Title: Phosphosite changes in human skin mast cells after 8 min of SCF stimulation [1-269 of 1618]

Mast cells isolated from human foreskin were stimulated for 8 minutes with stem cell factor (SCF) and compared with untreated cells. SCF is the ligand of KIT, a receptor tyrosine kinase that is highly expressed on mast cells, and gain-of-function KIT mutations cause mastocytosis. Phosphopeptides were enriched by IMAC and quantified without labels.

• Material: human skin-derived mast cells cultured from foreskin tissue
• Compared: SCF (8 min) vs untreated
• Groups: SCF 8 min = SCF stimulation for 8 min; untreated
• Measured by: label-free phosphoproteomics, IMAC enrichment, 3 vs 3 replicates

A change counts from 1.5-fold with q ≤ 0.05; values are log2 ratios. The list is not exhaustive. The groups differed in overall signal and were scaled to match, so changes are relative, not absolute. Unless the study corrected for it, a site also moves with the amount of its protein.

Of 6988 phosphorylation sites tested, 1218 were higher and 400 lower in “SCF 8 min” than in “untreated”.

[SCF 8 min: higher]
GTF2I S103 [P78347]: +6.3, 3/3 agree; BIN2 S381 [A0A0A0MT10]: +6.2, 3/3 agree; CDC27 S364 [P30260]: +5.6, 2/2 agree; AHNAK S135 [Q09666]: +5.2, 3/3 agree; LCP1 S5 [P13796]: +5.1, 3/3 agree; VWA7 S461 [Q9Y334]: +5.1, 3/3 agree; PIP4P1 S162 [Q86T03]: +4.9, 3/3 agree; ALDH1A1 T337 [P00352]: +4.8, 3/3 agree; EIF4B S422 [P23588]: +4.8, 3/3 agree; KIT Y747 [P10721]: +4.7, 3/3 agree; TNS1 S974 [Q9HBL0]: +4.7, 3/3 agree; SNX2 T104 [O60749]: +4.7, 3/3 agree; SRPK2 S494 [P78362]: +4.6, 3/3 agree; NHSL3 S612 [Q9P206]: +4.5, 3/3 agree; TESPA1 S7 [A2RU30]: +4.4, 2/2 agree; DENND4C S1225 [Q5VZ89]: +4.3, 3/3 agree; PALLD S893 [Q8WX93]: +4.3, 3/3 agree; MINDY1 S103 [Q8N5J2]: +4.3, 3/3 agree; LMNA S423 [P02545]: +4.2, 3/3 agree.
MPLKIP S133 [Q8TAP9]: +4.2, 3/3 agree; AP3D1 S658 [O14617]: +4.1, 3/3 agree; SLC9A1 S703 [P19634]: +4.1, 3/3 agree; AHNAK S5110 [Q09666]: +4.1, 3/3 agree; ERCC5-201 S214 [A0A090HNM7]: +4.0, 3/3 agree; RACGAP1 S203 [Q9H0H5]: +3.9, 3/3 agree; GBA2 S882 [Q9HCG7]: +3.9, 2/2 agree; PPP1R12A S507 [O14974]: +3.9, 3/3 agree; BIN2 S259 [A0A0A0MT10]: +3.9, 2/2 agree; NELFA T277 [Q9H3P2]: +3.8, 2/2 agree; PSME3 S24 [P61289]: +3.8, 3/3 agree; PXK S315 [Q7Z7A4]: +3.8, 3/3 agree; BNIP3L S118 [O60238]: +3.8, 2/2 agree; BOD1L1 S800 [Q8NFC6]: +3.8, 3/3 agree; SNX17 S415 [Q15036]: +3.8, 3/3 agree; TRIM33 S1119 [Q9UPN9]: +3.8, 3/3 agree; MAP2K2 S295 [P36507]: +3.8, 3/3 agree; VAT1 S18 [Q99536]: +3.7, 2/2 agree; LARP4B S568 [Q92615]: +3.7, 3/3 agree.
TOM1 S462 [O60784]: +3.7, 3/3 agree; AKAP12 S286 [Q02952]: +3.7, 3/3 agree; U2SURP S244 [O15042]: +3.7, 3/3 agree; LARP1 S766 [Q6PKG0]: +3.7, 3/3 agree; RBM34 S14 [P42696]: +3.7, 3/3 agree; UBAP1 S146 [Q9NZ09]: +3.7, 3/3 agree; TRIM28 S473 [Q13263]: +3.6, 3/3 agree; SEC16A S1964 [O15027]: +3.6, 3/3 agree; EIF4G1 S1231 [Q04637]: +3.6, 3/3 agree; RTN4 S7 [Q9NQC3]: +3.6, 3/3 agree; PHF14 S835 [O94880]: +3.6, 3/3 agree; SYTL2 S344 [Q9HCH5]: +3.6, 3/3 agree; RAP1GAP2 T593 [Q684P5]: +3.6, 3/3 agree; KIT S959 [P10721]: +3.6, 3/3 agree; AKT1S1 T246 [Q96B36]: +3.5, 3/3 agree; NFATC2 S225 [Q13469]: +3.5, 3/3 agree; LARP7 S299 [Q4G0J3]: +3.5, 3/3 agree; GAB2 S623 [Q9UQC2]: +3.5, 3/3 agree; PLIN3 S130 [O60664]: +3.5, 3/3 agree.
STK10 T952 [O94804]: +3.5, 2/2 agree; PTPRC S1299 [P08575]: +3.5, 3/3 agree; CRTC3 S443 [Q6UUV7]: +3.5, 3/3 agree; NCOA6 S1481 [Q14686]: +3.5, 3/3 agree; AKAP13 S2709 [Q12802]: +3.4, 2/2 agree; KIT Y823 [P10721]: +3.4, 2/2 agree; ELMSAN1 S661 [A0A0A0MSU2]: +3.4, 3/3 agree; FAM162A S13 [Q96A26]: +3.4, 3/3 agree; TRRAP S2077 [Q9Y4A5]: +3.4, 3/3 agree; DYNC1LI1 S516 [Q9Y6G9]: +3.3, 3/3 agree; NIBAN2 S696 [Q96TA1]: +3.3, 3/3 agree; VWA5A S634 [O00534]: +3.3, 3/3 agree; ESYT1 S963 [Q9BSJ8]: +3.3, 3/3 agree; CAST S243 [P20810]: +3.3, 3/3 agree; WIZ S1146 [O95785]: +3.3, 3/3 agree; RAPGEF2 S935 [Q9Y4G8]: +3.3, 3/3 agree; NELFE S51 [P18615]: +3.3, 2/2 agree; NOP2 S58 [P46087]: +3.3, 2/2 agree; STX7 S126 [O15400]: +3.2, 3/3 agree.
STAT5B Y699 [P51692]: +3.2, 3/3 agree; HMGN1 S7 [P05114]: +3.2, 3/3 agree; ELMSAN1 T655 [A0A0A0MSU2]: +3.2, 3/3 agree; SLC9A1 S726 [P19634]: +3.2, 3/3 agree; NIBAN2 S641 [Q96TA1]: +3.2, 3/3 agree; MAP2K2 S293 [P36507]: +3.2, 2/2 agree; VWA5A S673 [O00534]: +3.2, 3/3 agree; PPP6R1 S759 [Q9UPN7]: +3.2, 3/3 agree; SNTB2 S222 [Q13425]: +3.1, 3/3 agree; PCIF1 T150 [Q9H4Z3]: +3.1, 3/3 agree; LARP1 S774 [Q6PKG0]: +3.1, 3/3 agree; NBEAL2 T1867 [Q6ZNJ1]: +3.1, 3/3 agree; PHIP S1315 [Q8WWQ0]: +3.1, 3/3 agree; AKT1S1 S183 [Q96B36]: +3.1, 3/3 agree.

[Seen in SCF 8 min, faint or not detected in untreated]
BRD8 S1158 [Q9H0E9]: 3/3 replicates; PALM2AKAP2 S606 [Q9Y2D5]: 3/3 replicates; MAPK1 Y187 [P28482]: 3/3 replicates; MAPK1 T185 [P28482]: 3/3 replicates; RBM17 T224 [Q96I25]: 3/3 replicates; MAP2K4 S80 [P45985]: 3/3 replicates; MRPS31 S179 [Q92665]: 3/3 replicates; NFATC3 S344 [Q12968]: 3/3 replicates; TNS1 S1497 [Q9HBL0]: 3/3 replicates; RAI14 T249 [Q9P0K7]: 3/3 replicates; AHNAK2 S4897 [Q8IVF2]: 3/3 replicates; ELF1 S333 [P32519]: 3/3 replicates; MICALL2 T725 [Q8IY33]: 3/3 replicates; POU2F1 S385 [P14859]: 3/3 replicates.
RBBP6 S1625 [Q7Z6E9]: 3/3 replicates; TTYH2 S444 [Q9BSA4]: 3/3 replicates; GRAP2 Y45 [O75791]: 3/3 replicates; CEACAM1 S472 [P13688]: 3/3 replicates; GAB2 Y643 [Q9UQC2]: 3/3 replicates; VSIR S235 [Q9H7M9]: 3/3 replicates; STK17B S12 [O94768]: 3/3 replicates; UBR4 S362 [Q5T4S7]: 3/3 replicates; AFF4 S836 [Q9UHB7]: 3/3 replicates; STIM1 S621 [Q13586]: 3/3 replicates; NUP153 S338 [P49790]: 3/3 replicates; PLEC S4406 [Q15149]: 3/3 replicates; VPS26B S302 [Q4G0F5]: 3/3 replicates; RASGRP2 S394 [Q7LDG7]: 3/3 replicates.
VAMP3 S44 [Q15836]: 3/3 replicates; MAPK3 Y204 [P27361]: 3/3 replicates; PNN S96 [Q9H307]: 3/3 replicates; TOM1 S160 [O60784]: 3/3 replicates; ARHGAP35 S589 [Q9NRY4]: 3/3 replicates; TNS1 S1045 [Q9HBL0]: 3/3 replicates; LMNA S406 [P02545]: 3/3 replicates; SRCAP S2466 [A0A0A0MS59]: 3/3 replicates; ARHGEF2 T679 [Q92974]: 3/3 replicates; NBN S397 [O60934]: 3/3 replicates; SBF2 S683 and/or Y685 [Q86WG5]: 3/3 replicates; STMN1 S25 [P16949]: 3/3 replicates; PLPP6 S26 [Q8IY26]: 3/3 replicates; MARK2 S40 [Q7KZI7]: 3/3 replicates.
ARHGEF18 S1348 [Q6ZSZ5]: 3/3 replicates; XPC S61 [Q01831]: 3/3 replicates; PTPN7 T66 [P35236]: 3/3 replicates; FOXK1 S257 [P85037]: 3/3 replicates; ABHD16A T32 [O95870]: 3/3 replicates; LRCH4 S380 [O75427]: 3/3 replicates; TMEM245 S325 [Q9H330]: 3/3 replicates; EIF4B S425 [P23588]: 3/3 replicates; FOXO3 S253 [O43524]: 3/3 replicates; DTD1 S196 [Q8TEA8]: 3/3 replicates; COBLL1 S917 [Q53SF7]: 3/3 replicates; WIZ S983 [O95785]: 3/3 replicates; TBC1D5 S44 [Q92609]: 3/3 replicates; SRRM2 T903 [Q9UQ35]: 3/3 replicates.
RAB3GAP1 S537 [Q15042]: 3/3 replicates; BIN2 S263 [A0A0A0MT10]: 3/3 replicates; CAST S366 [P20810]: 3/3 replicates; ZFYVE16 S939 [Q7Z3T8]: 3/3 replicates; TMEM115 S320 [Q12893]: 3/3 replicates; PUF60 T314 [Q9UHX1]: 3/3 replicates; MAPK3 T202 [P27361]: 3/3 replicates; RHEX S80 [Q6ZWK4]: 3/3 replicates; ZC3H18 T677 [Q86VM9]: 3/3 replicates; POM121C/POM121 S935 [A8CG34]: 3/3 replicates; TRAPPC12 S182 [Q8WVT3]: 3/3 replicates; CARMIL1 S1280 [Q5VZK9]: 3/3 replicates; PNPLA6 S372 [Q8IY17]: 3/3 replicates; PRKD2 S214 [Q9BZL6]: 3/3 replicates.
LNPK S194 [Q9C0E8]: 3/3 replicates; RPS6KA3/RPS6KA1 T577 [P51812]: 3/3 replicates; PHACTR4 S150 [Q8IZ21]: 3/3 replicates; AHNAK S5099 [Q09666]: 3/3 replicates; TMEM11 S13 [P17152]: 3/3 replicates; SCRIB S1217 [A0A0G2JMS7]: 3/3 replicates; MBP S112 [P02686]: 3/3 replicates; SPAG7 S219 [O75391]: 3/3 replicates; STK17B S10 [O94768]: 3/3 replicates; STIM2 S697 [Q9P246]: 3/3 replicates; SRSF7 S175 [Q16629]: 3/3 replicates; TSC2 S1130 [P49815]: 3/3 replicates; SMARCC2 T548 [Q8TAQ2]: 3/3 replicates; ARHGEF12 S341 [Q9NZN5]: 3/3 replicates.
SKAP2 S6 [O75563]: 3/3 replicates; MAP3K11 S758 [Q16584]: 3/3 replicates; RCSD1 S105 [Q6JBY9]: 3/3 replicates; GAB2 Y614 [Q9UQC2]: 3/3 replicates; KDM3B S289 [Q7LBC6]: 3/3 replicates; MAP7D1 T51 [Q3KQU3]: 3/3 replicates.

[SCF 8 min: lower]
HSPH1 S809 [Q92598]: -4.9, 2/2 agree; SRRM1 S260 [Q8IYB3]: -4.4, 2/2 agree; CIC S1345 [Q96RK0]: -4.3, 2/2 agree; ERCC5-201 S216 [A0A090HNM7]: -4.1, 3/3 agree; SRRM2 T1531 [Q9UQ35]: -3.8, 3/3 agree; AHNAK S5739 [Q09666]: -3.8, 3/3 agree; TRPC4 T675 [Q9UBN4]: -3.4, 2/2 agree; METTL14 S399 [Q9HCE5]: -3.3, 3/3 agree; MEF2D S251 [Q14814]: -3.2, 3/3 agree; DMXL2 S1400 [Q8TDJ6]: -3.1, 3/3 agree; MICALL2 S247 [Q8IY33]: -3.1, 2/2 agree; DCP1A S315 [Q9NPI6]: -3.0, 2/2 agree; HNRNPU S4 [Q00839]: -2.9, 3/3 agree; RPRD2 S479 [Q5VT52]: -2.8, 3/3 agree; NHSL3 S504 [Q9P206]: -2.8, 3/3 agree; LMO7 S926 [Q8WWI1]: -2.8, 2/2 agree.
PPIP5K2 S1006 [O43314]: -2.8, 2/2 agree; YAF2 S6 [Q8IY57]: -2.6, 3/3 agree; CCNK S340 [O75909]: -2.5, 3/3 agree; SLC39A10 T540 [Q9ULF5]: -2.5, 2/2 agree; MAP4K4/MINK1/TNIK T181 [O95819]: -2.5, 3/3 agree; MICALL2 S143 [Q8IY33]: -2.4, 2/2 agree; SOWAHC S213 [Q53LP3]: -2.4, 2/2 agree; TBC1D2 S920 [Q9BYX2]: -2.3, 3/3 agree; HDC S484 [P19113]: -2.3, 3/3 agree; SRRM2 S2664 [Q9UQ35]: -2.3, 3/3 agree; HTATSF1 S387 [O43719]: -2.2, 3/3 agree; FMNL1 S184 [O95466]: -2.2, 3/3 agree; ATXN2 S728 [Q99700]: -2.2, 2/2 agree; KIT S967 [P10721]: -2.2, 3/3 agree; FMNL1 S1031 [O95466]: -2.2, 3/3 agree; DPM1 S9 [O60762]: -2.2, 3/3 agree.
ARHGAP45 S25 [Q92619]: -2.1, 3/3 agree; RSRC2 S4 [Q7L4I2]: -2.1, 3/3 agree; TOR1AIP1 S156 and/or S157 [Q5JTV8]: -2.1, 3/3 agree; TNS1 S1373 [Q9HBL0]: -2.1, 2/2 agree; RPS2 S281 [P15880]: -2.1, 2/2 agree; PRPF38B S529 [Q5VTL8]: -2.1, 3/3 agree; CLIP2 S42 [Q9UDT6]: -2.0, 3/3 agree; PPP1R3D S78 [O95685]: -2.0, 2/2 agree; NHERF1 S269 [O14745]: -2.0, 3/3 agree; EVI2B S294 [P34910]: -2.0, 3/3 agree; BCAS3 S480 [Q9H6U6]: -2.0, 2/2 agree; HECTD1 S1487 [Q9ULT8]: -2.0, 3/3 agree; MPRIP S362 [Q6WCQ1]: -2.0, 2/2 agree; EXOC1 S470 [Q9NV70]: -2.0, 3/3 agree; WDR44 S344 [Q5JSH3]: -2.0, 2/2 agree; GCSAML S94 [Q5JQS6]: -2.0, 3/3 agree.
MICALL1 S578 [Q8N3F8]: -2.0, 3/3 agree; TMEM154 S155 [Q6P9G4]: -2.0, 3/3 agree; LMO7 S895 [Q8WWI1]: -2.0, 3/3 agree; NHSL3 S858 [Q9P206]: -1.9, 3/3 agree; ARL6IP4 S182 [Q66PJ3]: -1.9, 2/2 agree; KAT7 S57 [O95251]: -1.9, 3/3 agree; AHNAK S5851 [Q09666]: -1.9, 3/3 agree; STIM1 S575 [Q13586]: -1.9, 3/3 agree; SH3BP1 T626 [Q9Y3L3]: -1.9, 2/2 agree; EVA1A S114 [Q9H8M9]: -1.9, 2/2 agree; ACIN1 S729 [Q9UKV3]: -1.9, 3/3 agree; VIM S438 [P08670]: -1.9, 2/2 agree; HYCC2 T306 [Q8IXS8]: -1.9, 3/3 agree; ATXN2 S784 [Q99700]: -1.8, 3/3 agree; TPPP S160 [O94811]: -1.8, 2/2 agree; DDHD1 S8 [A0A087X0H7]: -1.8, 2/2 agree.
TANK S129 [Q92844]: -1.8, 3/3 agree; ITSN2 S867 [A0A087WVF7]: -1.8, 3/3 agree; STXBP5 S780 [Q5T5C0]: -1.8, 3/3 agree; MICAL3 S977 [Q7RTP6]: -1.8, 3/3 agree; LIMD1 S272 [Q9UGP4]: -1.8, 3/3 agree; NHSL3 S862 [Q9P206]: -1.8, 3/3 agree; PDHA1 S232 [P08559]: -1.8, 3/3 agree; GCSAML T35 [Q5JQS6]: -1.7, 3/3 agree; COBLL1 T284 [Q53SF7]: -1.7, 2/2 agree; TNS1 S1401 [Q9HBL0]: -1.7, 3/3 agree; PHF2 S458 [O75151]: -1.7, 3/3 agree; MRGBP S191 [Q9NV56]: -1.7, 3/3 agree; EPB41L1 S466 [Q9H4G0]: -1.7, 3/3 agree; TBC1D4 S591 [O60343]: -1.7, 3/3 agree; RABEP1 S410 [Q15276]: -1.7, 3/3 agree; ANKS1A S647 [Q92625]: -1.7, 3/3 agree.
PLEC S4396 [Q15149]: -1.7, 2/2 agree; ZNF687 S374 [Q8N1G0]: -1.7, 3/3 agree; PACS1 S495 [Q6VY07]: -1.7, 2/2 agree; VAV1 S780 [P15498]: -1.7, 3/3 agree; TNS1 S1281 [Q9HBL0]: -1.7, 2/2 agree; RAB12 S21 [Q6IQ22]: -1.6, 3/3 agree; DOK1 S460 [Q99704]: -1.6, 3/3 agree; SH2B3 S245 [Q9UQQ2]: -1.6, 3/3 agree; PIKFYVE S1754 [Q9Y2I7]: -1.6, 3/3 agree.

The activation-loop sites of ERK2 (MAPK1 T185 and Y187) are detected only after stimulation, in line with strong activation of the MEK/ERK cascade. KIT Y747 itself rises about 27-fold. Not every site on a protein moves the same way: capicua (CIC) S1345 falls, and so do MICALL2 S247 and S143, while MICALL2 T725 appears only after stimulation. The replicates for each condition are described as technical replicates, so they do not capture variation between donors.